Protein content of human SAOS-2 osteosarcoma cells (1 to 268 of 6978)

SAOS-2 is a human osteosarcoma cell line that maintains its telomeres by alternative lengthening of telomeres (ALT), a recombination-based pathway used instead of telomerase. Cells were SILAC-labelled, grown with either DMSO or the kinase inhibitor ponatinib, lysed in RIPA buffer, and the two extracts were mixed in equal amounts before gel fractionation and mass spectrometry. This page treats the mixed extract as one whole-cell sample.

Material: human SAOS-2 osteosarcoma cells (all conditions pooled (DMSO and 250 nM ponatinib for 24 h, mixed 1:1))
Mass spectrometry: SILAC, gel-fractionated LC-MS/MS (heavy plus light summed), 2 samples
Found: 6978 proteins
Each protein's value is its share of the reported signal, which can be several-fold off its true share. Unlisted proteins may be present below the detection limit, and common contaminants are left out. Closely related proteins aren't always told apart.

Gene	Accession	Protein name	Share (ppm)
DYNC1H1	Q14204	Cytoplasmic dynein 1 heavy chain 1	8800
EEF2	P13639	Elongation factor 2	8200
P4HB	P07237	Protein disulfide-isomerase	7900
EEF1A1/EEF1A1P5	P68104	Elongation factor 1-alpha 1	7700
MYH9	P35579	Myosin-9	6700
HSPD1	P10809	60 kDa heat shock protein, mitochondrial	6100
HSP90B1	P14625	Endoplasmin	6100
ANXA1	P04083	Annexin A1	5500
HSP90AA1	P07900	Heat shock protein HSP 90-alpha	5400
HSP90AB1	P08238	Heat shock protein HSP 90-beta	5400
FASN	P49327	Fatty acid synthase	5300
CLTC	Q00610	Clathrin heavy chain 1	5000
HSPA5	P11021	Endoplasmic reticulum chaperone BiP	5000
LDHB	P07195	L-lactate dehydrogenase B chain	4800
PDIA3	P30101	Protein disulfide-isomerase A3	4700
VCP	P55072	Transitional endoplasmic reticulum ATPase	4700
PRKDC	P78527	DNA-dependent protein kinase catalytic subunit	4600
TLN1	Q9Y490	Talin-1	4600
LDHA	P00338	L-lactate dehydrogenase A chain	4400
ATP5F1B	P06576	ATP synthase F(1) complex subunit beta, mitochondrial	4100
TPI1	P60174	Triosephosphate isomerase	4100
MSN	P26038	Moesin	4000
CCT8	P50990	T-complex protein 1 subunit theta	3900
CCT2	P78371	T-complex protein 1 subunit beta	3900
ANXA5	P08758	Annexin A5	3900
TAGLN	Q01995	Transgelin	3900
ATP5F1A	P25705	ATP synthase F(1) complex subunit alpha, mitochondrial	3800
WDR1	O75083	WD repeat-containing protein 1	3800
GPI	P06744	Glucose-6-phosphate isomerase	3700
ALDOA	P04075	Fructose-bisphosphate aldolase A	3600
CCT3	P49368	T-complex protein 1 subunit gamma	3500
ENO1	P06733	Alpha-enolase	3400
PRDX1	Q06830	Peroxiredoxin-1	3300
CCT5	P48643	T-complex protein 1 subunit epsilon	3300
KPNB1	Q14974	Importin subunit beta-1	3200
CALR	P27797	Calreticulin	3200
CCT4	P50991	T-complex protein 1 subunit delta	3000
CAND1	Q86VP6	Cullin-associated NEDD8-dissociated protein 1	3000
UCHL1	P09936	Ubiquitin carboxyl-terminal hydrolase isozyme L1	2900
CAD	P27708	Multifunctional protein CAD	2900
EEF1G	P26641	Elongation factor 1-gamma	2900
CFL1	P23528	Cofilin-1	2900
EZR	P15311	Ezrin	2900
HNRNPM	P52272	Heterogeneous nuclear ribonucleoprotein M	2800
PGD	P52209	6-phosphogluconate dehydrogenase, decarboxylating	2700
HADHA	P40939	Trifunctional enzyme subunit alpha, mitochondrial	2700
RPN1	P04843	Dolichyl-diphosphooligosaccharide--protein glycosyltransferase subunit 1	2600
PDIA6	Q15084	Protein disulfide-isomerase A6	2600
YWHAZ	P63104	14-3-3 protein zeta/delta	2600
TAGLN2	P37802	Transgelin-2	2600
PARK7	Q99497	Parkinson disease protein 7	2500
CCT6A	P40227	T-complex protein 1 subunit zeta	2500
CANX	P27824	Calnexin	2500
AHCY	P23526	Adenosylhomocysteinase	2500
YWHAE	P62258	14-3-3 protein epsilon	2500
NCL	P19338	Nucleolin	2400
CCT7	Q99832	T-complex protein 1 subunit eta	2400
SND1	Q7KZF4	Staphylococcal nuclease domain-containing protein 1	2400
XRCC5	P13010	X-ray repair cross-complementing protein 5	2300
YARS1	P54577	Tyrosine--tRNA ligase, cytoplasmic	2300
UBA1	P22314	Ubiquitin-like modifier-activating enzyme 1	2300
VIM	P08670	Vimentin	2200
ATIC	P31939	Bifunctional purine biosynthesis protein ATIC	2200
PPIB	P23284	Peptidyl-prolyl cis-trans isomerase B	2200
PARP1	P09874	Poly [ADP-ribose] polymerase 1	2100
AHNAK	Q09666	Neuroblast differentiation-associated protein AHNAK	2100
SFPQ	P23246	Splicing factor, proline- and glutamine-rich	2100
XRCC6	P12956	X-ray repair cross-complementing protein 6	2100
IPO5	O00410	Importin-5	2100
PHGDH	O43175	D-3-phosphoglycerate dehydrogenase	2000
AARS1	P49588	Alanine--tRNA ligase, cytoplasmic	2000
STIP1	P31948	Stress-induced-phosphoprotein 1	1900
HSPH1	Q92598	Heat shock protein 105 kDa	1900
MDH2	P40926	Malate dehydrogenase, mitochondrial	1900
PFN1	P07737	Profilin-1	1900
TCP1	P17987	T-complex protein 1 subunit alpha	1900
PGAM1	P18669	Phosphoglycerate mutase 1	1900
HSPA9	P38646	Stress-70 protein, mitochondrial	1900
NPM1	P06748	Nucleophosmin	1900
FLNA	P21333	Filamin-A	1900
TUBB	P07437	Tubulin beta chain	1800
YWHAQ	P27348	14-3-3 protein theta	1800
PRDX6	P30041	Peroxiredoxin-6	1800
TFRC	P02786	Transferrin receptor protein 1	1800
PDIA4	P13667	Protein disulfide-isomerase A4	1800
CKAP4	Q07065	Cytoskeleton-associated protein 4	1800
NONO	Q15233	Non-POU domain-containing octamer-binding protein	1700
ANXA2/ANXA2P2	P07355	Annexin A2	1700
EIF3A	Q14152	Eukaryotic translation initiation factor 3 subunit A	1700
TALDO1	P37837	Transaldolase	1700
RAN	P62826	GTP-binding nuclear protein Ran	1600
COPA	P53621	Coatomer subunit alpha	1600
DDX3X/DDX3Y	O00571	ATP-dependent RNA helicase DDX3X	1600
HSPA4	P34932	Heat shock 70 kDa protein 4	1600
IQGAP1	P46940	Ras GTPase-activating-like protein IQGAP1	1500
PPP2R1A	P30153	Serine/threonine-protein phosphatase 2A 65 kDa regulatory subunit A alpha isoform	1500
EPRS1	P07814	Bifunctional glutamate/proline--tRNA ligase	1500
PLOD1	Q02809	Procollagen-lysine,2-oxoglutarate 5-dioxygenase 1	1500
RPLP0	P05388	Large ribosomal subunit protein uL10	1500
RPL4	P36578	Large ribosomal subunit protein uL4	1500
PYGL	P06737	Glycogen phosphorylase, liver form	1500
IARS1	P41252	Isoleucine--tRNA ligase, cytoplasmic	1400
GSTP1	P09211	Glutathione S-transferase P	1400
HSD17B10	Q99714	3-hydroxyacyl-CoA dehydrogenase type-2	1400
GCN1	Q92616	Stalled ribosome sensor GCN1	1400
HSPE1	P61604	10 kDa heat shock protein, mitochondrial	1400
HNRNPU	Q00839	Heterogeneous nuclear ribonucleoprotein U	1400
GARS1	P41250	Glycine--tRNA ligase	1400
LGALS1	P09382	Galectin-1	1400
TXN	P10599	Thioredoxin	1400
XPO1	O14980	Exportin-1	1400
SEPTIN9	Q9UHD8	Septin-9	1300
QARS1	P47897	Glutamine--tRNA ligase	1300
UBR4	Q5T4S7	E3 ubiquitin-protein ligase UBR4	1300
TRIM28	Q13263	Transcription intermediary factor 1-beta	1300
PSAT1	Q9Y617	Phosphoserine aminotransferase	1300
RPS2	P15880	Small ribosomal subunit protein uS5	1300
ATP1A1	P05023	Sodium/potassium-transporting ATPase subunit alpha-1	1300
RPL6	Q02878	Large ribosomal subunit protein eL6	1300
PTBP1	P26599	Polypyrimidine tract-binding protein 1	1300
RPS9	P46781	Small ribosomal subunit protein uS4	1300
DHX9	Q08211	ATP-dependent RNA helicase A	1300
LMNB1	P20700	Lamin-B1	1300
RPS18	P62269	Small ribosomal subunit protein uS13	1300
RPS4X	P62701	Small ribosomal subunit protein eS4, X isoform	1300
ITGB1	P05556	Integrin beta-1	1300
VARS1	P26640	Valine--tRNA ligase	1300
PSMD2	Q13200	26S proteasome non-ATPase regulatory subunit 2	1300
DSTN	P60981	Destrin	1300
PPIA	P62937	Peptidyl-prolyl cis-trans isomerase A	1200
ARHGDIA	P52565	Rho GDP-dissociation inhibitor 1	1200
S100A6	P06703	Protein S100-A6	1200
LAP3	P28838	Cytosol aminopeptidase	1200
TARS1	P26639	Threonine--tRNA ligase 1, cytoplasmic	1200
HNRNPA1/HNRNPA1L2	P09651	Heterogeneous nuclear ribonucleoprotein A1	1200
COPB1	P53618	Coatomer subunit beta	1200
HADHB	P55084	Trifunctional enzyme subunit beta, mitochondrial	1200
MYOF	Q9NZM1	Myoferlin	1200
IMPDH2	P12268	Inosine-5'-monophosphate dehydrogenase 2	1200
GART	P22102	Trifunctional purine biosynthetic protein adenosine-3	1200
RPL7A	P62424	Large ribosomal subunit protein eL8	1200
NPEPPS	P55786	Puromycin-sensitive aminopeptidase	1200
CTSD	P07339	Cathepsin D	1200
DDX5	P17844	Probable ATP-dependent RNA helicase DDX5	1200
AP2A1	O95782	AP-2 complex subunit alpha-1	1200
RPS7	P62081	Small ribosomal subunit protein eS7	1200
FKBP4	Q02790	Peptidyl-prolyl cis-trans isomerase FKBP4	1200
PGM1	P36871	Phosphoglucomutase-1	1200
RPN2	P04844	Dolichyl-diphosphooligosaccharide--protein glycosyltransferase subunit 2	1200
PLOD2	O00469	Procollagen-lysine,2-oxoglutarate 5-dioxygenase 2	1200
SHMT2	P34897	Serine hydroxymethyltransferase, mitochondrial	1200
HYOU1	Q9Y4L1	Hypoxia up-regulated protein 1	1100
RPL7	P18124	Large ribosomal subunit protein uL30	1100
VCL	P18206	Vinculin	1100
PEBP1	P30086	Phosphatidylethanolamine-binding protein 1	1100
RPL3	P39023	Large ribosomal subunit protein uL3	1100
KPNA2	P52292	Importin subunit alpha-1	1100
EIF3B	P55884	Eukaryotic translation initiation factor 3 subunit B	1100
MCM3	P25205	DNA replication licensing factor MCM3	1100
PALLD	Q8WX93	Palladin	1100
COL6A1	P12109	Collagen alpha-1(VI) chain	1100
APMAP	Q9HDC9	Adipocyte plasma membrane-associated protein	1100
HUWE1	Q7Z6Z7	E3 ubiquitin-protein ligase HUWE1	1100
DARS1	P14868	Aspartate--tRNA ligase, cytoplasmic	1100
PLS3	P13797	Plastin-3	1100
RPS3	P23396	Small ribosomal subunit protein uS3	1100
PYGB	P11216	Glycogen phosphorylase, brain form	1100
PLOD3	O60568	Multifunctional procollagen lysine hydroxylase and glycosyltransferase LH3	1000
ATP6V1A	P38606	V-type proton ATPase catalytic subunit A	1000
CLIC1	O00299	Chloride intracellular channel protein 1	1000
RPS16	P62249	Small ribosomal subunit protein uS9	1000
RPL5	P46777	Large ribosomal subunit protein uL18	1000
YWHAB	P31946	14-3-3 protein beta/alpha	1000
RPS5	P46782	Small ribosomal subunit protein uS7	1000
RARS1	P54136	Arginine--tRNA ligase, cytoplasmic	1000
DHX15	O43143	ATP-dependent RNA helicase DHX15	1000
PAICS	P22234	Bifunctional phosphoribosylaminoimidazole carboxylase/phosphoribosylaminoimidazole succinocarboxamide synthetase	1000
SNRNP200	O75643	U5 small nuclear ribonucleoprotein 200 kDa helicase	1000
CSE1L	P55060	Exportin-2	1000
TUFM	P49411	Elongation factor Tu, mitochondrial	990
DDX1	Q92499	ATP-dependent RNA helicase DDX1	990
HNRNPA2B1	P22626	Heterogeneous nuclear ribonucleoproteins A2/B1	990
COL1A1	P02452	Collagen alpha-1(I) chain	980
EIF4A1	P60842	Eukaryotic initiation factor 4A-I	980
TXNDC5	Q8NBS9	Thioredoxin domain-containing protein 5	970
PRPF8	Q6P2Q9	Pre-mRNA-processing-splicing factor 8	970
NARS1	O43776	Asparagine--tRNA ligase, cytoplasmic	970
PHB1	P35232	Prohibitin 1	970
SLC25A13	Q9UJS0	Electrogenic aspartate/glutamate antiporter SLC25A13, mitochondrial	970
MDH1	P40925	Malate dehydrogenase, cytoplasmic	970
CAPZB	P47756	F-actin-capping protein subunit beta	970
PSMA7	O14818	Proteasome subunit alpha type-7	970
USP5	P45974	Ubiquitin carboxyl-terminal hydrolase 5	960
ARPC2	O15144	Actin-related protein 2/3 complex subunit 2	960
MCM4	P33991	DNA replication licensing factor MCM4	950
TPT1	P13693	Translationally-controlled tumor protein	940
PFKL	P17858	ATP-dependent 6-phosphofructokinase, liver type	940
PA2G4	Q9UQ80	Proliferation-associated protein 2G4	940
SARS1	P49591	Serine--tRNA ligase, cytoplasmic	940
UBE2N/UBE2NL	P61088	Ubiquitin-conjugating enzyme E2 N	930
EIF2S3/EIF2S3B	P41091	Eukaryotic translation initiation factor 2 subunit 3	930
ACAT2	Q9BWD1	Acetyl-CoA acetyltransferase, cytosolic	930
GLUD1/GLUD2	P00367	Glutamate dehydrogenase 1, mitochondrial	920
PFKP	Q01813	ATP-dependent 6-phosphofructokinase, platelet type	910
HDLBP	Q00341	Vigilin	910
PGK1	P00558	Phosphoglycerate kinase 1	910
LSS	P48449	Lanosterol synthase	910
LARS1	Q9P2J5	Leucine--tRNA ligase, cytoplasmic	910
MCM6	Q14566	DNA replication licensing factor MCM6	910
ECPAS	Q5VYK3	Proteasome adapter and scaffold protein ECM29	900
AP2B1	P63010	AP-2 complex subunit beta	900
PSMA5	P28066	Proteasome subunit alpha type-5	890
PRDX4	Q13162	Peroxiredoxin-4	890
MTHFD1	P11586	C-1-tetrahydrofolate synthase, cytoplasmic	890
UGDH	O60701	UDP-glucose 6-dehydrogenase	890
ITGA3	P26006	Integrin alpha-3	880
MYH10	P35580	Myosin-10	880
EIF3L	Q9Y262	Eukaryotic translation initiation factor 3 subunit L	880
LRRC15	Q8TF66	Leucine-rich repeat-containing protein 15	880
GMPS	P49915	GMP synthase [glutamine-hydrolyzing]	880
GDI1	P31150	Rab GDP dissociation inhibitor alpha	870
RANGAP1	P46060	Ran GTPase-activating protein 1	870
RPS11	P62280	Small ribosomal subunit protein uS17	870
NASP	P49321	Nuclear autoantigenic sperm protein	860
ACTR3	P61158	Actin-related protein 3	860
RUVBL2	Q9Y230	RuvB-like 2	860
ARCN1	P48444	Coatomer subunit delta	860
FSCN1	Q16658	Fascin	860
PSMA1	P25786	Proteasome subunit alpha type-1	860
RPS19	P39019	Small ribosomal subunit protein eS19	850
CRYZ	Q08257	Quinone oxidoreductase	850
EEF1B2	P24534	Elongation factor 1-beta	850
IPO9	Q96P70	Importin-9	840
RPL23	P62829	Large ribosomal subunit protein uL14	840
DDOST	P39656	Dolichyl-diphosphooligosaccharide--protein glycosyltransferase 48 kDa subunit	840
PHB2	Q99623	Prohibitin-2	840
HMGB1/HMGB1P1	P09429	High mobility group protein B1	840
COPG1	Q9Y678	Coatomer subunit gamma-1	840
PCBP1	Q15365	Poly(rC)-binding protein 1	830
HINT1	P49773	Adenosine 5'-monophosphoramidase HINT1	830
RPS10	P46783	Small ribosomal subunit protein eS10	820
FARSB	Q9NSD9	Phenylalanine--tRNA ligase beta subunit	820
TUBA4A	P68366	Tubulin alpha-4A chain	810
RUVBL1	Q9Y265	RuvB-like 1	810
PSMB1	P20618	Proteasome subunit beta type-1	810
ME1	P48163	NADP-dependent malic enzyme	810
MARS1	P56192	Methionine--tRNA ligase, cytoplasmic	810
IPO7	O95373	Importin-7	810
EIF3C/EIF3CL	Q99613	Eukaryotic translation initiation factor 3 subunit C	810
UBA2	Q9UBT2	SUMO-activating enzyme subunit 2	810
PRDX3	P30048	Thioredoxin-dependent peroxide reductase, mitochondrial	810
RPL13	P26373	Large ribosomal subunit protein eL13	800
SF3B1	O75533	Splicing factor 3B subunit 1	800
RAB7A	P51149	Ras-related protein Rab-7a	800
COPB2	P35606	Coatomer subunit beta'	800
PSMD1	Q99460	26S proteasome non-ATPase regulatory subunit 1	790
PTK7	Q13308	Inactive tyrosine-protein kinase 7	790
CNN1	P51911	Calponin-1	790
RPS13	P62277	Small ribosomal subunit protein uS15	780
KTN1	Q86UP2	Kinectin	780
RPS12	P25398	Small ribosomal subunit protein eS12	780
ACTN4	O43707	Alpha-actinin-4	770
MCM5	P33992	DNA replication licensing factor MCM5	770
EIF2S1	P05198	Eukaryotic translation initiation factor 2 subunit 1	770
SF3B3	Q15393	Splicing factor 3B subunit 3	760
PCNA	P12004	Proliferating cell nuclear antigen	760
EIF4A3	P38919	Eukaryotic initiation factor 4A-III	760
NUDC	Q9Y266	Nuclear migration protein nudC	750

Translation factors (EEF2, EEF1A1), chaperones of the cytosol, ER and mitochondria (HSP90 isoforms, HSPD1, endoplasmin, BiP, protein disulfide-isomerases), the CCT chaperonin subunits and glycolytic enzymes dominate the top of the list, as expected for a proliferating cell line. Large cytoskeletal and scaffold proteins such as dynein heavy chain, non-muscle myosin-9, talin-1 and clathrin rank high, which fits an adherent mesenchymal tumour line but also reflects that summed peptide intensity favours long proteins.